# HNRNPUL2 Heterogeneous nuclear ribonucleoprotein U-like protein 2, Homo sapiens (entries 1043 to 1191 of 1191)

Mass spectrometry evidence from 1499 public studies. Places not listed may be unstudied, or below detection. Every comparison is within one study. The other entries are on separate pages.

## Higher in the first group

- human Ff-I01 iPSCs differentiated into hepatocyte-like cells in 2D culture | day 7 of differentiation vs day 0 iPSCs | 1.4-fold (n=3)
- human Ff-I01 iPSCs differentiated into hepatocyte-like cells in 2D culture | day 9 of differentiation vs day 0 iPSCs | 1.5-fold (n=3)
- human Ff-I01 iPSCs differentiated into hepatocyte-like cells in 2D culture | day 11 of differentiation vs day 0 iPSCs | 1.5-fold (n=3)
- human Ff-I01 iPSCs differentiated into hepatocyte-like cells in 2D culture | day 13 of differentiation vs day 0 iPSCs | 1.3-fold (n=3)
- human Ff-I01 iPSCs differentiated into hepatocyte-like cells in 2D culture | day 17 of differentiation vs day 0 iPSCs | 1.6-fold (n=2)
- human K029A melanoma cells | chronic BRAF-inhibitor resistant vs parental, both DMSO-treated | 1.6-fold (n=3)
- formalin-fixed paraffin-embedded liver tissue from patients with hepatocellular carcinoma | lymphocyte-rich hepatocellular carcinoma vs adjacent normal tissue | 3.4-fold (n=13)
- RIPA-soluble protein fraction of human liver tissue | severe alcohol-related hepatitis vs healthy liver | 3-fold (n=11)
- RIPA-soluble protein fraction of human liver tissue | alcohol-related cirrhosis vs healthy liver | 2.1-fold (n=11)
- human LUHMES cells differentiated towards neurons in culture | day 15 of differentiation vs day 0, wild type | 2.3-fold (n=3)
- surgically resected lung tissue from lung adenocarcinoma patients | lung adenocarcinoma vs matched adjacent normal lung | 2-fold (n=22)
- surface proteins of human monocyte-derived macrophages differentiated in culture from CD14+ blood monocytes | interferon gamma (M1 polarisation) vs M-CSF-only control | 2.4-fold (n=2)
- surface proteins of human monocyte-derived macrophages differentiated in culture from CD14+ blood monocytes | interleukin-4 (M2a polarisation) vs M-CSF-only control | 1.9-fold (n=2)
- neural progenitor cells differentiated from human induced pluripotent stem cells vs human induced pluripotent stem cells | neural progenitor cells vs pluripotent stem cells | 3-fold (n=6)
- formalin-fixed paraffin-embedded pancreas tissue from people | acinar cell carcinoma vs normal | 1.8-fold (n=9)
- formalin-fixed paraffin-embedded pancreas tissue from people | pancreatoblastoma vs normal | 1.5-fold (n=9)
- formalin-fixed paraffin-embedded pancreas tissue from people | pancreatic ductal adenocarcinoma vs normal | 1.5-fold (n=9)
- human PaTu-8902 pancreatic cancer cells | 500 nM brequinar (7 days) vs DMSO | 1.3-fold (n=3)
- human PaTu-8902 pancreatic cancer cells | 5 uM brequinar (7 days) vs DMSO | 1.3-fold (n=3)
- orthotopic tumours from human LNCaP prostate cancer cells grown in the prostate of male nude mice | castration-resistant LNCaP-AI vs hormone-naive LNCaP tumours | 2.1-fold (n=3)
- human SH-SY5Y neuroblastoma cells | retinoic acid then retinoic acid plus TPA in 10% FBS for 6 days vs undifferentiated | 1.5-fold (n=3)
- human pluripotent stem cells differentiating into cerebral organoids | 8 days vs 0 min of differentiation | 1.6-fold (n=4)
- patient-derived SU-DIPGXIII diffuse midline glioma cells | FB23-2 (8 µM, 24 h) vs DMSO | 1.6-fold (n=3)
- human SW620 colorectal cancer cells | oxaliplatin vs untreated, both with OGT knockdown | 1.5-fold (n=3)
- culture supernatant of human U937 cells | TNF plus Smac mimetic plus IDN-6556 (3 h) vs untreated | 1.7-fold (n=4)

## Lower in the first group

- human 22Rv1 prostate cancer cells vs human RWPE-1 benign prostate epithelial cells | 22Rv1 prostate cancer cells vs benign RWPE-1 cells, both in MEM | 2-fold (n=3)
- extracellular vesicles isolated from human amniotic fluid | term vs second trimester gestation | 1.8-fold (n=6)
- primary B cells isolated from human peripheral blood and cultured | EBV infection (2 days) vs uninfected | 1.5-fold (n=3)
- primary B cells isolated from human peripheral blood and cultured | EBV infection (4 days) vs uninfected | 2-fold (n=3)
- primary B cells isolated from human peripheral blood and cultured | EBV infection (7 days) vs uninfected | 1.8-fold (n=3)
- primary B cells isolated from human peripheral blood and cultured | EBV infection (14 days) vs uninfected | 1.8-fold (n=3)
- primary B cells isolated from human peripheral blood and cultured | EBV infection (28 days) vs uninfected | 1.7-fold (n=3)
- brain tissue from human donors | c9+FTLD-TDP vs healthy control | 1.7-fold (n=10)
- conditioned medium of human DiFi colorectal cancer cells | 3D bioreactor vs 2D plate culture, exomeres | 3.3-fold (n=3)
- conditioned medium of human DiFi colorectal cancer cells | 3D bioreactor vs 2D plate culture, supermeres | 7-fold (n=3)
- frontal cortex tissue homogenates from human donors | cerebral amyloid angiopathy vs non-demented controls (Braak 0-3) | 2.2-fold (n=5)
- urea-soluble insoluble fraction of human HEK293 cells transfected with huntingtin exon 1 constructs | Httex1 72Q vs Httex1 16Q | 1.6-fold (n=3)
- human HEK293T cells | cysteine-free medium vs complete medium (24 h) | 1.8-fold (n=4)
- CD34-positive hematopoietic stem cells from mobilized peripheral blood of healthy donors, expanded in vitro | 14 days on 3D PDMS scaffolds vs day 0 | 1.6-fold (n=4)
- NP-40-soluble fraction of human IMR90 lung fibroblasts | replicative senescent vs proliferative, both ATP-supplemented | 1.6-fold (n=4)
- lysosomes isolated by Lyso-IP from human K562 CRISPRi cells (total lysosomal extract) | MYLIP knockdown vs non-targeting control | 1.5-fold (n=3)
- lysosomes isolated by Lyso-IP from human K562 CRISPRi cells (total lysosomal extract) | ATP6V1E1 knockdown vs non-targeting control | 2.3-fold (n=3)
- kidney organoids differentiated from human induced pluripotent stem cells | day 34 vs day 22 of differentiation | 1.6-fold (n=3)
- RNA-crosslinked protein interphase (OOPS) from human KU812 cells | RUNX1 depletion vs control | 1.5-fold (n=3)
- human LNCaP prostate cancer cells vs human RWPE-1 benign prostate epithelial cells | LNCaP prostate cancer cells vs benign RWPE-1 cells, both in MEM | 1.6-fold (n=3)
- airway cells laser-microdissected from human lung tissue sections | fibrotic uninvolved airways vs non-fibrotic control airways | 1.5-fold (n=6)
- airway cells laser-microdissected from human lung tissue sections | fibrotic honeycomb airways vs non-fibrotic control airways | 1.8-fold (n=6)
- laser-microdissected cells from FFPE lymph node tissue of a patient with composite lymphoma | classical Hodgkin lymphoma cells vs small lymphocytic lymphoma cells | 2.3-fold (n=4, technical repeats)
- human MDA-MB-435 cells | CPYPP (10 µM, 24 h) vs untreated | 1.5-fold (n=2)
- WHO grade I meningioma tumour tissue from patients | formalin-fixed paraffin-embedded vs fresh frozen preservation | 2.5-fold (n=8)
- mitochondria isolated from COX4I1-knockout human MOLM-13 leukemia cells | wild-type COX4I1 cDNA vs empty vector | 1.4-fold (n=3)
- human MRC-5 lung fibroblast cells | baicalein vs control, both stimulated with TGF-β1 | 1.5-fold (n=3)
- monocyte-derived myeloid cells from healthy human blood donors | CAF-induced MDSC vs immature dendritic cells | 1.5-fold (n=3)
- human OV231 ovarian cancer cells | wheldone (1 µM, 24 h) vs DMSO | 1.8-fold (n=3)
- human OVCAR3 ovarian cancer cells | wheldone (1 µM, 24 h) vs DMSO | 1.6-fold (n=3)
- single human PC3 prostate cancer cells | cisplatin-induced drug-resistant cells vs parental | 1.6-fold (n=72)
- laser-microdissected cells from formalin-fixed prostate tissue of a patient with signet ring cell carcinoma | signet ring carcinoma cells vs non-cancerous epithelial cells | 1.6-fold (n=3)
- human RPE1 cells arrested in G1 with palbociclib | palbociclib alone (enlarged) vs palbociclib plus Torin1 for 6 days | 1.3-fold (n=3)
- human RPE1 cells arrested in G1 with palbociclib | enlarged cells vs contact-inhibited cells, both in palbociclib for 6 days | 1.3-fold (n=3)
- DNA-cross-linked proteins purified (PxP) from human RPE1 cells | 6 h recovery vs no recovery after 1.75 mM formaldehyde, CSB knockout | 2.9-fold (n=3)
- culture supernatant of human THP-1 cells | TNF plus cycloheximide (24 h) vs before treatment | 2.7-fold (n=4)
- tissue-engineered human veins | reconditioning with whole blood vs decellularized | 1.4-fold (n=15)
- human WERI-RB1 retinoblastoma cells | etoposide-resistant WERI-ETOR vs parental WERI-RB1 | 1.7-fold (n=5)

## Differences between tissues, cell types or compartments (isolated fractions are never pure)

- Homo sapiens | embryonal carcinoma cells vs foreskin fibroblasts | 1.7-fold lower (n=3)
- Homo sapiens | primary adipocytes vs stromal vascular fraction | 2.9-fold lower (n=7)
- Homo sapiens CD4+ T cells | nucleus vs cytosol, resting cells | 7.4-fold higher (n=3)
- cortical brain tissue of healthy adult humans | isolated cerebral vessels vs bulk cortical tissue | 3.1-fold higher (n=4)
- Homo sapiens cultured cells | nucleus vs cytoplasm in mock-infected cells | 110-fold higher (n=4)
- conditioned medium of human DiFi colorectal cancer cells | exomeres vs extracellular vesicle pellet, 3D culture | 4.1-fold lower (n=3)
- conditioned medium of human DiFi colorectal cancer cells | supermeres vs extracellular vesicle pellet, 3D culture | 9.8-fold lower (n=3)
- Homo sapiens | embryonic stem cells vs foreskin fibroblasts | 1.6-fold lower (n=3)
- laser-capture microdissected formalin-fixed lung tissue from humans | epithelium overlying fibroblastic foci vs IPF alveoli | 3.4-fold higher (n=11)
- Homo sapiens | fibroblasts vs embryonic stem cells | 2.2-fold higher (n=3)
- laser-capture microdissected formalin-fixed lung tissue from humans | fibroblastic foci vs IPF alveoli | 4.2-fold higher (n=12)
- Homo sapiens | fibroblasts vs iPSCs | 1.8-fold higher (n=3)
- Homo sapiens foreskin fibroblasts | nuclear vs cytoplasmic fraction, mock-infected | 8.6-fold higher (n=3)
- Homo sapiens HEK293F cells | nuclear fraction vs cytoplasmic fraction | 32-fold higher (n=4)
- human HEK293T cells expressing cleavable epitope-tagged REEP5 | microsomes vs cell lysate | 1.9-fold higher (n=3)
- human HEK293T cells expressing cleavable epitope-tagged SEC61b | microsomes vs cell lysate | 2.3-fold higher (n=3)
- Homo sapiens | HT-29 cells vs iPSCs | 2.9-fold higher (n=3)
- Homo sapiens | Huh-7 Lunet hepatoma cells vs HEK293 cells | 3.1-fold higher (n=4)
- Homo sapiens iPSC-derived cortical neurons | neurites vs somata, wild-type ZNF804A | 3.1-fold lower (n=5)
- Homo sapiens | KURAMOCHI vs NIHOVCAR3 cells | 1.5-fold higher (n=6)
- Homo sapiens | liver sinusoidal endothelial cells vs hepatocytes | 1.6-fold higher (n=3)
- laser-microdissected formalin-fixed paraffin-embedded lung sections from people with idiopathic pulmonary fibrosis | blood vessels vs alveoli | 5.6-fold higher (n=3)
- Homo sapiens | MCF-7 vs HEK293 cells | 2.9-fold higher (n=3)
- extracellular vesicles from human MDA-MB-231 breast cancer cells | MoVes vs small EVs | 7.2-fold lower (n=3)
- Homo sapiens | monocytes vs CD8+ T cells | 1.6-fold lower (n=4)
- human neural stem cells | nucleus vs whole cell input | 4-fold higher (n=4)
- human neural stem cells | nucleus vs cytosol | 5.9-fold higher (n=4)
- Homo sapiens | stroma vs tumor epithelium | 2.1-fold lower (n=15)
- Homo sapiens | PC3 vs 22RV1 cells, both vehicle controls in full medium | 2.7-fold higher (n=2)
- Homo sapiens | RKO cells vs iPSCs | 1.3-fold higher (n=3)
- Homo sapiens | SCC-25 cells vs HSC-6 cells | 1.6-fold lower (n=3)
- human SW480 colorectal cancer cells | small extracellular vesicles vs cell lysate | quantified only in SW480 lysate (n=3)
- human SW480 colorectal cancer cells | small membrane-bound remnants vs cell lysate | 7-fold lower (n=3)
- human SW620 colorectal cancer cells | small membrane-bound remnants vs cell lysate | 10-fold lower (n=3)
- Homo sapiens | whole adipose tissue vs stromal vascular fraction | 1.9-fold lower (n=7)

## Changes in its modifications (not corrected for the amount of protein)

- S161 phosphorylation (Q1KMD3): human Jurkat T cells | activation for 6 h vs unstimulated | 1.6-fold higher (n=3)
- S161 phosphorylation (Q1KMD3): human OVCAR5 ovarian cancer cells | cisplatin for 24 h vs untreated, V5 control cells | 30-fold higher (n=4)
- S161 phosphorylation (Q1KMD3): human OVCAR5 ovarian cancer cells | cisplatin for 24 h vs untreated, V5-CT45 cells | 17-fold higher (n=4)
- S161 phosphorylation (Q1KMD3): human retinal pigment epithelial cells | okadaic acid vs untreated | 1.4-fold lower (n=3)
- S161 phosphorylation (Q1KMD3): human pluripotent stem cells differentiating into cerebral organoids | 4 days vs 0 min of differentiation | 1.7-fold higher (n=4)
- S161 phosphorylation (Q1KMD3): human pluripotent stem cells differentiating into cerebral organoids | 8 days vs 0 min of differentiation | 2.1-fold higher (n=4)
- S161 phosphorylation (Q1KMD3): human T24 bladder cancer cells | hypoxia and glucose deprivation vs normoxia and glucose-replete | 1.6-fold higher (n=3)
- S168 phosphorylation (Q1KMD3): human OVCAR5 ovarian cancer cells | cisplatin for 24 h vs untreated, V5-CT45 cells | 4.2-fold higher (n=4)
- S168 phosphorylation (Q1KMD3): human retinal pigment epithelial cells | USP7 inhibitor (4 h) vs untreated | 1.4-fold higher (n=2)
- S168 phosphorylation (Q1KMD3): human pluripotent stem cells differentiating into cerebral organoids | 8 days vs 0 min of differentiation | 1.7-fold higher (n=4)
- S168 phosphorylation (Q1KMD3): human SW-480 colorectal adenocarcinoma cells | LB-100 (4 µM, 12 h) vs untreated | 1.7-fold lower (n=4)
- S168 phosphorylation (Q1KMD3): human U251 glioblastoma cells | 10 µM ALGERNON (72 h) vs untreated | 1.9-fold lower (n=4)
- S185 phosphorylation (Q1KMD3): human 59M ovarian cancer cells | CT45 siRNA vs control siRNA, untreated | 1.7-fold lower (n=4)
- S185 phosphorylation (Q1KMD3): human cardiac organoids derived from pluripotent stem cells in culture | mavacamten vs DMSO control | 2.6-fold higher (n=4)
- S185 phosphorylation (Q1KMD3): human cardiac organoids derived from pluripotent stem cells in culture | nifedipine vs DMSO control | 2.1-fold higher (n=4)
- S185 phosphorylation (Q1KMD3): human NCI-H358 lung cancer cells | MRTX1257 (24 h) vs DMSO | 1.3-fold higher (n=4)
- S185 phosphorylation (Q1KMD3): human Jurkat T cells | activation for 6 h vs unstimulated | 2.2-fold lower (n=3)
- S185 phosphorylation (Q1KMD3): human OVCAR5 ovarian cancer cells | cisplatin for 24 h vs untreated, V5-CT45 cells | 2.7-fold higher (n=4)
- S185 phosphorylation (Q1KMD3): human retinal pigment epithelial cells | USP7 inhibitor (2 h) vs untreated | 1.4-fold lower (n=3)
- S185 phosphorylation (Q1KMD3): human retinal pigment epithelial cells | USP7 inhibitor (4 h) vs untreated | 1.4-fold lower (n=2)
- S185 phosphorylation (Q1KMD3): human retinal pigment epithelial cells | okadaic acid vs untreated | 1.4-fold lower (n=3)
- S185 phosphorylation (Q1KMD3): human pluripotent stem cells differentiating into cerebral organoids | 4 days vs 0 min of differentiation | 1.7-fold higher (n=4)
- S185 phosphorylation (Q1KMD3): human pluripotent stem cells differentiating into cerebral organoids | 8 days vs 0 min of differentiation | 2.4-fold higher (n=4)
- S188 phosphorylation (Q1KMD3): human retinal pigment epithelial cells | USP7 inhibitor (2 h) vs untreated | 1.6-fold lower (n=3)
- S188 phosphorylation (Q1KMD3): human retinal pigment epithelial cells | USP7 inhibitor (4 h) vs untreated | 1.4-fold lower (n=2)
- S188 phosphorylation (Q1KMD3): human RPE1 epithelial cells | DYRK1B-SFB overexpression (doxycycline, 36 h) vs DYRK1B control line | 1.8-fold higher (n=2)
- S188 phosphorylation (Q1KMD3): human SW837 colorectal cancer cells | MRTX1257 (72 h) vs DMSO | 2.1-fold higher (n=4)
- S193 phosphorylation (Q1KMD3): human retinal pigment epithelial cells | okadaic acid vs untreated | 1.5-fold lower (n=3)
- S193 phosphorylation (Q1KMD3): human pluripotent stem cells differentiating into cerebral organoids | 4 days vs 0 min of differentiation | 1.5-fold higher (n=4)
- S193 phosphorylation (Q1KMD3): human pluripotent stem cells differentiating into cerebral organoids | 8 days vs 0 min of differentiation | 1.9-fold higher (n=4)
- S193 phosphorylation (Q1KMD3): human SW837 colorectal cancer cells | MRTX1257 (72 h) vs DMSO | 1.4-fold higher (n=4)
- S226 phosphorylation (Q1KMD3): human pluripotent stem cells differentiating into cerebral organoids | 4 days vs 0 min of differentiation | 1.4-fold higher (n=4)
- S226 phosphorylation (Q1KMD3): human pluripotent stem cells differentiating into cerebral organoids | 8 days vs 0 min of differentiation | 1.6-fold higher (n=4)
- S228 phosphorylation (Q1KMD3): human MDA-MB-231 breast cancer cells | 500 nM HSND80 (24 h) vs DMSO | 1.7-fold higher (n=4)
- S228 phosphorylation (Q1KMD3): human OVCAR5 ovarian cancer cells | cisplatin for 24 h vs untreated, V5-CT45 cells | 2.1-fold higher (n=4)
- S228 phosphorylation (Q1KMD3): differentiated human SGBS adipocytes at day 12 | 2 µM rosiglitazone vs solvent control | 1.6-fold higher (n=4)
- S228 phosphorylation (Q1KMD3): human pluripotent stem cells differentiating into cerebral organoids | 4 days vs 0 min of differentiation | 1.9-fold higher (n=4)
- S228 phosphorylation (Q1KMD3): human pluripotent stem cells differentiating into cerebral organoids | 8 days vs 0 min of differentiation | 2-fold higher (n=4)
- S228 phosphorylation (Q1KMD3): human SW837 colorectal cancer cells | MRTX1257 (72 h) vs DMSO | 1.6-fold higher (n=4)
- S587 phosphorylation (Q1KMD3): human PANC-1 pancreatic carcinoma cells | vvDD-IL2 vaccinia virus infection vs mock | 1.4-fold lower (n=4)
- S655 phosphorylation (Q1KMD3): human pluripotent stem cells differentiating into cerebral organoids | 4 days vs 0 min of differentiation | 1.5-fold higher (n=4)
- S655 phosphorylation (Q1KMD3): human pluripotent stem cells differentiating into cerebral organoids | 8 days vs 0 min of differentiation | 2.2-fold higher (n=4)
- S655 phosphorylation (Q1KMD3): human SW-480 colorectal adenocarcinoma cells | LB-100 (4 µM, 12 h) vs untreated | 1.7-fold lower (n=4)
- S655 phosphorylation (Q1KMD3): human U251 glioblastoma cells | 10 µM L41 (72 h) vs untreated | 1.7-fold lower (n=4)
- T165 phosphorylation (Q1KMD3): human 5637 bladder cancer cells | hypoxia and glucose deprivation vs normoxia and glucose-replete | 2.3-fold higher (n=3)
- T165 phosphorylation (Q1KMD3): human retinal pigment epithelial cells | USP7 inhibitor (4 h) vs untreated | 1.4-fold higher (n=2)
- T165 phosphorylation (Q1KMD3): differentiated human SGBS adipocytes at day 12 vs human SGBS preadipocytes | differentiated adipocytes (solvent) vs preadipocytes | 27-fold lower (n=4)
- T165 phosphorylation (Q1KMD3): human pluripotent stem cells differentiating into cerebral organoids | 4 days vs 0 min of differentiation | 1.8-fold higher (n=4)
- T165 phosphorylation (Q1KMD3): human pluripotent stem cells differentiating into cerebral organoids | 8 days vs 0 min of differentiation | 2.2-fold higher (n=4)
- T165 phosphorylation (Q1KMD3): human SW837 colorectal cancer cells | MRTX1257 (24 h) vs DMSO | 1.3-fold higher (n=4)
- T165 phosphorylation (Q1KMD3): human U251 glioblastoma cells | 10 µM ALGERNON (72 h) vs untreated | 1.8-fold lower (n=4)